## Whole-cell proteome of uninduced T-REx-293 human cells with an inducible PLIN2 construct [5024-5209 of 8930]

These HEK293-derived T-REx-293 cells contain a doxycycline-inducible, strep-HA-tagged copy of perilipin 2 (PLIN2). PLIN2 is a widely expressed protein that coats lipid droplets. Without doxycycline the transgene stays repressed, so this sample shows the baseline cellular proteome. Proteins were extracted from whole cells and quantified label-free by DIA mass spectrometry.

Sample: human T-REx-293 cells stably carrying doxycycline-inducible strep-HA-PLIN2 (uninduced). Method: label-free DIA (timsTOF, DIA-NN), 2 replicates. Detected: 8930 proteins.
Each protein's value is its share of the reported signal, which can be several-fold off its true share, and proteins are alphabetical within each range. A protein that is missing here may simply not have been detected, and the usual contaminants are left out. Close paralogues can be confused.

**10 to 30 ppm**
sn-1-specific diacylglycerol lipase ABHD11 (ABHD11); Adenylate cyclase type 3 (ADCY3); Protein argonaute-1 (AGO1); Protein angel homolog 2 (ANGEL2); Ankyrin repeat domain-containing protein 27 (ANKRD27); Amyloid beta precursor like protein 2 (APLP2); Brefeldin A-inhibited guanine nucleotide-exchange protein 1 (ARFGEF1); Rho GTPase-activating protein 18 (ARHGAP18); Rho guanine nucleotide exchange factor 12 (ARHGEF12); Armadillo repeat-containing X-linked protein 5 (ARMCX5); Potassium-transporting ATPase alpha chain 1 (ATP4A); Attractin (ATRN); HMG box transcription factor BBX (BBX); Dehydrogenase/reductase SDR family member 6 (BDH2); BEN domain-containing protein 3 (BEND3); Baculoviral IAP repeat-containing protein 5 (BIRC5); Biogenesis of lysosome-related organelles complex 1 subunit 1 (BLOC1S1); Biogenesis of lysosome-related organelles complex 1 subunit 5 (BLOC1S5).
BLOC-1-related complex subunit 6 (BORCS6); Uncharacterized protein C10orf67, mitochondrial (C10orf67); UPF0696 protein C11orf68 (C11orf68); Uncharacterized protein C15orf61 (C15orf61); UPF0449 protein C19orf25 (C19orf25); Carbonyl reductase [NADPH] 3 (CBR3); Protein Daple (CCDC88C); Cyclin-C (CCNC); Cell surface hyaluronidase CEMIP2 (CEMIP2); Chromodomain-helicase-DNA-binding protein 1-like (CHD1L); COMM domain-containing protein 7 (COMMD7); Catechol O-methyltransferase domain-containing protein 1 (COMTD1); Cullin-7 (CUL7); D-2-hydroxyglutarate dehydrogenase, mitochondrial (D2HGDH); DDB1- and CUL4-associated factor 6 (DCAF6); Triacylglycerol hydrolase DDHD2 (DDHD2); Dehydrodolichyl diphosphate synthase complex subunit DHDDS (DHDDS); Dehydrogenase/reductase SDR family member 4 (DHRS4).
Distal membrane-arm assembly complex protein 2 (DMAC2); DNA (cytosine-5)-methyltransferase 3A (DNMT3A); Dysbindin (DTNBP1); E2F-associated phosphoprotein (EAPP); eIF-2-alpha kinase GCN2 (EIF2AK4); Eukaryotic translation initiation factor 4E transporter (EIF4ENIF1); EARP and GARP complex-interacting protein 1 (EIPR1); Elongator complex protein 6 (ELP6); General transcription and DNA repair factor IIH helicase/translocase subunit XPB (ERCC3); Protein FAM210A (FAM210A); F-box/LRR-repeat protein 20 (FBXL20); Formin-binding protein 4 (FNBP4); Focadhesin (FOCAD); FYVE and coiled-coil domain-containing protein 1 (FYCO1); Glycerophosphodiester phosphodiesterase 1 (GDE1); GH3 domain-containing protein (GHDC); ARF GTPase-activating protein GIT2 (GIT2); Beta-galactosidase-1-like protein 2 (GLB1L2).
G patch domain-containing protein 8 (GPATCH8); Retinoic acid-induced protein 3 (GPRC5A); Gelsolin (GSN); DNA helicase B (HELB); Protein HIRA (HIRA); Homeobox protein Hox-B9 (HOXB9); BLOC-2 complex member HPS6 (HPS6); Intraflagellar transport protein 56 (IFT56); Inositol polyphosphate 5-phosphatase K (INPP5K); Probable E3 ubiquitin-protein ligase IRF2BPL (IRF2BPL); Interferon regulatory factor 3 (IRF3); Integrin alpha-6 (ITGA6); Inositol-trisphosphate 3-kinase C (ITPKC); Inositol 1,4,5-trisphosphate receptor-interacting protein (ITPRIP); Katanin p80 WD40 repeat-containing subunit B1 (KATNB1); Kelch repeat and BTB domain-containing protein 6 (KBTBD6); Kin of IRRE-like protein 1 (KIRREL1); Xylosyl- and glucuronyltransferase LARGE1 (LARGE1).
VIP36-like protein (LMAN2L); Ligand-dependent nuclear receptor-interacting factor 1 (LRIF1); Melanoma-associated antigen D1 (MAGED1); Mannosyl-oligosaccharide 1,2-alpha-mannosidase IA (MAN1A1); Enoyl-[acyl-carrier-protein] reductase, mitochondrial (MECR); Maternal embryonic leucine zipper kinase (MELK); RNA N(6)-adenosine-methyltransferase METTL16 (METTL16); Protein MIS12 homolog (MIS12); RNA-binding protein Musashi homolog 1 (MSI1); Mitochondrial peptide methionine sulfoxide reductase (MSRA); 5-taurinomethyluridine-[tRNA] synthase subunit MTO1, mitochondrial (MTO1); Nuclear receptor coactivator 4 (NCOA4); NADH dehydrogenase [ubiquinone] 1 beta subcomplex subunit 7 (NDUFB7); Nucleolus and neural progenitor protein (NEPRO); Merlin (NF2); Nuclear factor 1 A-type (NFIA); Nuclear factor 1 B-type (NFIB); Nuclear factor NF-kappa-B p105 subunit (NFKB1).
Nuclear factor NF-kappa-B p100 subunit (NFKB2); Deaminated glutathione amidase (NIT1); NF-kappa-B inhibitor-interacting Ras-like protein 2 (NKIRAS2); Atrial natriuretic peptide receptor 3 (NPR3); Neuronal cell adhesion molecule (NRCAM); 7-methylguanosine phosphate-specific 5'-nucleotidase (NT5C3B); Nucleotide triphosphate diphosphatase NUDT15 (NUDT15); Oxysterol-binding protein-related protein 2 (OSBPL2); Oxysterol-binding protein-related protein 6 (OSBPL6); Pantothenate kinase 2, mitochondrial (PANK2); Partitioning defective 6 homolog beta (PARD6B); Pre-B-cell leukemia transcription factor-interacting protein 1 (PBXIP1); Polycomb group RING finger protein 1 (PCGF1); Peroxisomal targeting signal 1 receptor (PEX5); CDP-diacylglycerol--glycerol-3-phosphate 3-phosphatidyltransferase, mitochondrial (PGS1); GPI ethanolamine phosphate transferase 3, catalytic subunit (PIGO); Polyamine-modulated factor 1 (PMF1); Paraneoplastic antigen Ma2 (PNMA2).
Centrosomal protein POC5 (POC5); DNA-directed RNA polymerase III subunit RPC7 (POLR3G); Protein phosphatase 1 regulatory subunit 12B (PPP1R12B); Protein phosphatase inhibitor 2 (PPP1R2); Neurabin-1 (PPP1R9A); Peripherin (PRPH); Proline/serine-rich coiled-coil protein 1 (PSRC1); Prostaglandin reductase 2 (PTGR2); Ras-related protein Rab-38 (RAB38); Ral GTPase-activating protein subunit alpha-2 (RALGAPA2); Ras GTPase-activating protein nGAP (RASAL2); Zinc finger protein Rlf (RLF); E3 ubiquitin-protein transferase RMND5B (RMND5B/RMND5A); E3 ubiquitin-protein ligase RNF213 (RNF213); E3 ubiquitin-protein ligase RNF5 (RNF5); Retrotransposon Gag-like protein 8C (RTL8C); Reticulon-1 (RTN1); RING1 and YY1-binding protein (RYBP).
Sterile alpha motif domain-containing protein 1 (SAMD1); Secernin-3 (SCRN3); Syndecan-4 (SDC4); Vesicle-trafficking protein SEC22a (SEC22A); Sentrin-specific protease 1 (SENP1); Sestrin-3 (SESN3); NAD-dependent protein deacetylase sirtuin-3, mitochondrial (SIRT3); Ski oncogene (SKI); Solute carrier family 12 member 9 (SLC12A9); MFS-type transporter SLC18B1 (SLC18B1); Sodium-dependent phosphate transporter 2 (SLC20A2); Mitochondrial ornithine transporter 1 (SLC25A15); Solute carrier family 25 member 16 (SLC25A16); Kidney mitochondrial carrier protein 1 (SLC25A30); Proton-coupled zinc antiporter SLC30A1 (SLC30A1); Cationic amino acid transporter 2 (SLC7A2); Small integral membrane protein 26 (SMIM26); Transcription factor Sp2 (SP2).
Cytospin-A (SPECC1L); S1 RNA-binding domain-containing protein 1 (SRBD1); StAR-related lipid transfer protein 7, mitochondrial (STARD7); Serine/threonine-protein kinase 3 (STK3); Serine/threonine-protein kinase 38 (STK38); Transcription initiation factor TFIID subunit 10 (TAF10); Transcription initiation factor TFIID subunit 2 (TAF2); Transcription initiation factor TFIID subunit 8 (TAF8); Protein TANC1 (TANC1); Thyroglobulin (TG); Thymocyte nuclear protein 1 (THYN1); Mitochondrial import inner membrane translocase subunit Tim8 B (TIMM8B); Transmembrane protein 102 (TMEM102); Transmembrane protein 222 (TMEM222); Mechanosensitive cation channel TMEM63A (TMEM63A); Proton-transporting V-type ATPase complex assembly regulator TMEM9 (TMEM9); Transmembrane protein with metallophosphoesterase domain (TMPPE); DNA topoisomerase 3-beta-1 (TOP3B).
Tumor protein D53 (TPD52L1); Thiopurine S-methyltransferase (TPMT); Trafficking protein particle complex subunit 2-like protein (TRAPPC2L); tRNA-splicing endonuclease subunit Sen54 (TSEN54); Tetratricopeptide repeat protein 28 (TTC28); Terminal uridylyltransferase 7 (TUT7); S-adenosyl-L-methionine-dependent tRNA 4-demethylwyosine synthase TYW1 (TYW1); Uridine-cytidine kinase 1 (UCK1); E3 ubiquitin-protein ligase UHRF2 (UHRF2); Serine/threonine-protein kinase ULK3 (ULK3); Ubiquitin carboxyl-terminal hydrolase 1 (USP1); UV radiation resistance-associated gene protein (UVRAG); Vacuolar ATPase assembly protein VMA12 (VMA12); Vacuolar protein sorting-associated protein 26C (VPS26C); Serine/threonine-protein kinase VRK2 (VRK2); WD repeat-containing protein 91 (WDR91); Protein archease (ZBTB8OS); Zinc finger CCHC-type and RNA-binding motif-containing protein 1 (ZCRB1).
Zinc finger protein 148 (ZNF148); Zinc finger protein 24 (ZNF24); Zinc finger protein 579 (ZNF579); Zinc finger protein 629 (ZNF629); Zinc finger protein 740 (ZNF740); Zinc-regulated GTPase metalloprotein activator 1B (ZNG1B).